Title: Homo sapiens TUT7 – Terminal uridylyltransferase 7 (entries 1 to 204 of 408)

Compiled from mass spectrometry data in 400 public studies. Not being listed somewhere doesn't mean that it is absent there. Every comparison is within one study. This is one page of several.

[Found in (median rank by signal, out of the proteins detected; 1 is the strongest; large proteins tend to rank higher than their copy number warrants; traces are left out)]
• soleus muscle — rank 66 of 5800 (1 study)
• NCI-H929 cells — rank 560 of 8500 (1 study)
• skull — rank 470 of 5100 (1 study)
• vertebra — rank 520 of 5700 (1 study)
• pelvis — rank 520 of 5400 (1 study)
• AGS cells — rank 580 of 5300 (3 studies, 540 to 2300)
• THP-1 macrophages (Homo sapiens with Vaccinia virus) — rank 740 of 7200 (1 study)
• placenta barrier model — rank 820 of 7000 (1 study)
• JJN-3 cells — rank 940 of 8400 (1 study)
• OCI-Ly1 cells — rank 1200 of 7900 (1 study)
• prostate cancer organoids — rank 1300 of 7100 (1 study)
• stratum corneum — rank 920 of 3500 (1 study)
• urothelial cells (Homo sapiens with BK polyomavirus) — rank 1400 of 7500 (1 study)
• urothelial cells — rank 1400 of 7500 (1 study)
• A-498 cells — rank 1400 of 7400 (1 study)
• SCC13 cells — rank 1100 of 4400 (1 study)
• kidney tubular epithelial cells — rank 1700 of 9200 (1 study)
• 1321N1 cells — rank 1800 of 11000 (1 study)
• LM2 cells — rank 1600 of 7400 (1 study)
• pelvis bone marrow — rank 1400 of 5500 (1 study)
• HaCaT cells (Homo sapiens with Human alphaherpesvirus 1) — rank 1400 of 5800 (1 study)
• lymphoma cell lines — rank 1800 of 9100 (1 study)
• KBM-7 cells — rank 1700 of 7500 (1 study)
• colon organoids — rank 1700 of 7500 (1 study)
• low-density neutrophils — rank 1200 of 3100 (1 study)
• renal proximal tubular epithelial cells — rank 1800 of 7500 (1 study)
• renal proximal tubular epithelial cells (Homo sapiens with BK polyomavirus) — rank 1800 of 7500 (1 study)
• colon goblet cells — rank 1800 of 6800 (1 study)
• HCCLM3 cells — rank 1600 of 5800 (1 study)
• NCI-H1568 cells — rank 1800 of 7200 (1 study)
• bone marrow plasma cells — rank 1700 of 5900 (1 study)
• sperm — rank 1900 of 6800 (2 studies)
• fibroblasts (Homo sapiens with Murine respirovirus) — rank 1900 of 7300 (1 study)
• mesenchymal stem cells — rank 1900 of 6900 (2 studies, 970 to 2800)
• LS180 cells — rank 2400 of 11000 (1 study)
• LS1034 cells — rank 2100 of 7900 (1 study)
• heart — rank 1100 of 2000 (1 study)
• fibroblasts — rank 2000 of 7000 (2 studies, 1900 to 2200)
• vertebra bone marrow — rank 1800 of 5400 (1 study)
• activated CD4+ T cells — rank 1500 of 3400 (1 study)
• TEX cells — rank 2000 of 6800 (1 study)
• exocrine pancreas — rank 2000 of 6700 (1 study)
• HFFF-TERT fibroblasts (Homo sapiens with human cytomegalovirus) — rank 1900 of 5800 (1 study)
• bone marrow mesenchymal stem cells — rank 2200 of 7100 (1 study)
• stem cell-derived islets — rank 1800 of 4700 (1 study)
• PSN1 cells — rank 2500 of 8900 (1 study)
• HT-29 cells — rank 2500 of 8300 (4 studies, 1700 to 5000)
• U-87 MG cells — rank 2500 of 7900 (2 studies, 2100 to 2900)
• A375R cells — rank 2100 of 5600 (1 study)
• SNU-423 cells — rank 2300 of 6600 (1 study)
• MRC-5 cells (Homo sapiens with Simian adenovirus Y25 with Severe acute respiratory syndrome coronavirus 2) — rank 2200 of 5900 (1 study)
• 1BR3-hTERT cells — rank 2400 of 7400 (1 study)
• NCI-H2030 cells — rank 2200 of 6200 (1 study)
• trophectoderm-like cells — rank 2700 of 8600 (1 study)
• HFFF2 cells (Homo sapiens with Human betaherpesvirus 5) — rank 2400 of 6800 (1 study)
• fibroblasts (Homo sapiens with Human betaherpesvirus 5) — rank 2400 of 6900 (1 study)
• PEO1 cells — rank 2300 of 6300 (1 study)
• cervical squamous cell carcinoma cells — rank 2300 of 6300 (1 study)
• HaCaT cells — rank 2700 of 8400 (3 studies, 1300 to 4900)
• HFFF2 cells — rank 2400 of 6700 (1 study)
• esophagus — rank 2300 of 6000 (1 study)
• D283 Med cells — rank 3000 of 9600 (1 study)
• OECM-1 cells — rank 2500 of 6700 (1 study)
• A549 cells (Homo sapiens with Influenza A virus) — rank 2800 of 8600 (3 studies, 2700 to 4200)
• BJ-5ta cells — rank 2500 of 6400 (1 study)
• K029A cells — rank 2500 of 6600 (1 study)
• colorectal tumor — rank 3100 of 10000 (1 study)
• SNU-C5 cells (Homo sapiens with Escherichia coli) — rank 3000 of 9100 (1 study)
• MRC-5 cells — rank 2400 of 5900 (1 study)
• fibroblasts (Homo sapiens with human cytomegalovirus) — rank 2500 of 6600 (1 study)
• pancreatic islets — rank 2600 of 6900 (1 study)
• organotypic epidermis — rank 2600 of 6700 (1 study)
• BT40 cells — rank 2200 of 4600 (1 study)
• tumor interstitial fluid — rank 1500 of 2200 (1 study)
• pleura — rank 2400 of 5500 (1 study)
• SK-OV-3 cells — rank 2200 of 4800 (1 study)
• cultured breast cell line — rank 2700 of 6900 (1 study)
• induced regulatory T cells — rank 1900 of 3500 (1 study)
• RC-K8 cells — rank 2800 of 7800 (1 study)
• SNU-C5 cells — rank 2900 of 8000 (1 study)
• OVCAR-8 cells — rank 2600 of 6600 (1 study)
• A375 cells — rank 2900 of 8000 (4 studies, 1600 to 4900)
• Hep3B2.1-7 cells — rank 2600 of 6600 (1 study)
• RKO cells — rank 2700 of 7000 (5 studies, 1900 to 2900)
• tumor pericytes — rank 2400 of 5600 (1 study)
• low-grade serous ovarian cancer cells — rank 1900 of 3400 (1 study)
• A549 cells (Homo sapiens with Simian adenovirus Y25 with Severe acute respiratory syndrome coronavirus 2) — rank 2600 of 6400 (1 study)
• blood platelets — rank 2100 of 4100 (1 study)
• BT-549 cells — rank 2800 of 7000 (3 studies, 2000 to 4400)
• MDA-MB-468 cells — rank 3100 of 8800 (2 studies, 2600 to 3600)
• SK-MEL-28 cells — rank 3500 of 11000 (1 study)
• brain microvascular endothelial cells — rank 2700 of 6500 (2 studies, 2500 to 2900)
• transplanted colon organoids — rank 2300 of 4700 (1 study)
• SW1990 cells — rank 2900 of 7000 (1 study)
• blood neutrophils — rank 2300 of 4500 (2 studies, 2300 to 2400)
• MFM223 and MDA-MB-231 cells — rank 2900 of 6900 (1 study)
• AML cells — rank 2600 of 5700 (1 study)
• intermediate monocytes — rank 2200 of 4100 (1 study)
• keratinocytes — rank 2300 of 4200 (2 studies, 2200 to 2400)
• HLE-B3 cells — rank 2400 of 4600 (1 study)
• KCNR cells — rank 3300 of 8700 (1 study)
• RH36 cells — rank 2300 of 4300 (1 study)
• SUM159PT cells — rank 2900 of 6800 (2 studies, 2900 to 3000)
• skin fibroblasts — rank 2300 of 4100 (1 study)
• A549 cells (Homo sapiens with Influenza B virus) — rank 2600 of 5300 (1 study)
• giant cell tumor of bone cells — rank 3000 of 7000 (1 study)
• Flp-In T-REx 293 cells — rank 3300 of 8300 (1 study)
• MCF7 and T47D cells — rank 3100 of 7400 (1 study)
• ARPE-19 cells — rank 3300 of 8300 (1 study)
• HFFF-TERT fibroblasts (Homo sapiens with Human betaherpesvirus 5) — rank 3100 of 7000 (2 studies, 2000 to 4200)
• dermal microvascular endothelial cells — rank 3000 of 6500 (1 study)
• SaOS-2 cells — rank 3100 of 7000 (1 study)
• CD34+ hematopoietic stem/progenitor cells — rank 3100 of 7000 (1 study)
• HFFF-TERT fibroblasts — rank 3100 of 6900 (2 studies, 2300 to 3900)
• HFFF-TERT fibroblasts (Homo sapiens with Vaccinia virus) — rank 3100 of 6900 (2 studies, 2300 to 3900)
• Ramos cells — rank 2800 of 5500 (4 studies, 2800 to 3700)
• pancreatic cancer cells — rank 3100 of 7000 (2 studies, 2200 to 4100)
• head and neck squamous cell carcinoma tumor — rank 3600 of 9200 (1 study)
• MM.1S cells — rank 3000 of 6400 (6 studies, 950 to 4400)
• MCF10A cells — rank 3400 of 8300 (2 studies, 2100 to 4800)
• SW480 and SW620 cells — rank 2300 of 3700 (1 study)
• KMS-34 cells — rank 2600 of 4700 (1 study)
• cultured cancer cells — rank 3500 of 8300 (1 study)
• osteosarcoma cells — rank 3200 of 7100 (1 study)
• bronchial epithelial cells — rank 2900 of 5500 (1 study)
• Hs 578T cells — rank 2900 of 5500 (1 study)
• MDA-MB-231 cells — rank 3200 of 6600 (11 studies, middle half 2800 to 4200)
• THP-1 macrophages — rank 2900 of 5500 (5 studies, 780 to 3800)
• DAOY cells — rank 3300 of 7000 (1 study)
• liver — rank 2900 of 5400 (3 studies, 2200 to 3700)
• bronchial epithelial cells (Homo sapiens with Severe acute respiratory syndrome coronavirus 2) — rank 2900 of 5400 (1 study)
• TIG-3 cells — rank 3200 of 6700 (1 study)
• cancer cell lines — rank 3300 of 6900 (2 studies, 2800 to 3900)
• pericytes — rank 3200 of 6500 (1 study)
• pericytes (Homo sapiens with Severe acute respiratory syndrome coronavirus 2) — rank 3200 of 6500 (1 study)
• pericytes (Homo sapiens with Human immunodeficiency virus 1 with Severe acute respiratory syndrome coronavirus 2) — rank 3200 of 6500 (1 study)
• T cells — rank 2600 of 4000 (3 studies, 2100 to 2600)
• AsPC-1 cells — rank 3300 of 6700 (1 study)
• bronchial epithelial cells (Homo sapiens with Severe acute respiratory syndrome-related coronavirus) — rank 3000 of 5400 (1 study)
• osteoblasts — rank 3400 of 7100 (1 study)
• A549 cells — rank 3500 of 7400 (14 studies, middle half 2700 to 4200)
• iPSC-derived dopaminergic neurons — rank 3800 of 8800 (1 study)
• A673 cells — rank 3200 of 5900 (2 studies, 2600 to 3700)
• Burkitt lymphoma tumor — rank 2900 of 4900 (1 study)
• HPAC cells — rank 3200 of 6100 (1 study)
• LP-1 cells — rank 3700 of 8100 (1 study)
• ovarian clear cell carcinoma cells — rank 3300 of 6100 (1 study)
• Jurkat cells — rank 3600 of 7500 (9 studies, middle half 2200 to 4500)
• induced neurons — rank 3700 of 7600 (3 studies, 2700 to 4600)
• RCC4 cells — rank 3400 of 6300 (1 study)
• HT-1080 cells — rank 3900 of 8200 (3 studies, 3500 to 4100)
• THP-1 cells — rank 3100 of 5300 (4 studies, 1600 to 4200)
• HAP1 cells — rank 3800 of 7900 (4 studies, 2200 to 6200)
• HEK293 cells — rank 3600 of 7100 (17 studies, middle half 3200 to 4100)
• Mast97 cells — rank 4100 of 8700 (1 study)
• MAST109 cells — rank 4100 of 8700 (1 study)
• OCI-AML3 cells — rank 3400 of 6000 (1 study)
• ML-2 cells — rank 3300 of 5800 (1 study)
• foreskin fibroblasts — rank 3700 of 7200 (1 study)
• UT-7 cells — rank 3400 of 5900 (1 study)
• CD4+CCR6+ T cells — rank 3100 of 5000 (1 study)
• glioma stem cells — rank 4100 of 8500 (2 studies, 3500 to 4600)
• OPM-2 cells — rank 4000 of 8100 (1 study)
• HEK293T cells — rank 3800 of 7300 (16 studies, middle half 3200 to 4400)
• MIA PaCa-2 cells — rank 3600 of 6500 (4 studies, 3200 to 5900)
• U-937 cells — rank 3600 of 6500 (2 studies, 3200 to 4000)
• HCT116 cells — rank 3800 of 7200 (13 studies, middle half 3300 to 4100)
• leukemic stem/progenitor cells — rank 3900 of 7800 (1 study)
• HL-60 cells — rank 3400 of 5800 (2 studies, 3300 to 3500)
• heart left ventricle — rank 3300 of 5300 (2 studies, 860 to 5600)
• Panc 10.05 cells — rank 3300 of 5500 (1 study)
• H460 cells — rank 3600 of 6500 (1 study)
• K562 cells — rank 3600 of 6500 (10 studies, middle half 2600 to 4100)
• mobilized peripheral blood CD34+ cells — rank 4100 of 8300 (1 study)
• EBC-1 cells — rank 3800 of 7100 (1 study)
• A549-hACE2 cells (Homo sapiens with Severe acute respiratory syndrome coronavirus 2) — rank 3700 of 6700 (1 study)
• SEM cells — rank 4100 of 8100 (1 study)
• OCI-AML2 cells — rank 3500 of 6100 (1 study)
• iPSC-derived microglia — rank 3700 of 6700 (2 studies, 3100 to 4300)
• hTERT RPE-1 cells — rank 4000 of 7800 (2 studies, 2600 to 5400)
• A549-hACE2 cells — rank 3700 of 6700 (1 study)
• valve interstitial cells — rank 4000 of 7600 (1 study)
• colorectal cancer organoids — rank 3600 of 6300 (2 studies, 3000 to 4200)
• PLB-985 cells — rank 3500 of 5900 (1 study)
• MOLM-13 cells — rank 4000 of 7600 (2 studies, 3100 to 4900)
• RS4;11 cells — rank 3500 of 5800 (1 study)
• hepatocytes — rank 3300 of 5200 (1 study)
• SD-1 cells — rank 3500 of 5700 (1 study)
• SH-SY5Y cells — rank 4400 of 9000 (6 studies, 2300 to 5500)
• GAMG cells — rank 3900 of 7000 (2 studies, 3100 to 4600)
• CD4+ T cells — rank 4100 of 7700 (2 studies, 3500 to 4700)
• JeKo-1 cells — rank 3500 of 5500 (1 study)
• liver spheroids — rank 3600 of 5900 (1 study)
• H1299 cells — rank 4100 of 7500 (2 studies, 3700 to 4500)
• GSC456 glioblastoma stem cells — rank 3900 of 7000 (1 study)
• PC-3 cells — rank 4100 of 7600 (3 studies, 1700 to 6200)
• iPSC-derived neurons — rank 4300 of 8200 (2 studies, 4100 to 4500)
• cancer-associated fibroblasts — rank 3800 of 6400 (1 study)
• DKFZ-BT40 cells — rank 3600 of 5600 (1 study)
• LX-2 cells — rank 4000 of 7300 (2 studies, 3600 to 4500)
• MCF7 cells — rank 4100 of 7500 (10 studies, middle half 3000 to 4900)
• SW480 cells — rank 4200 of 7900 (5 studies, 2900 to 5200)
• Calu-3 cells (Homo sapiens with Severe acute respiratory syndrome coronavirus 2) — rank 4100 of 7400 (1 study)
• KM12 cells — rank 3600 of 5500 (2 studies, 2800 to 4300)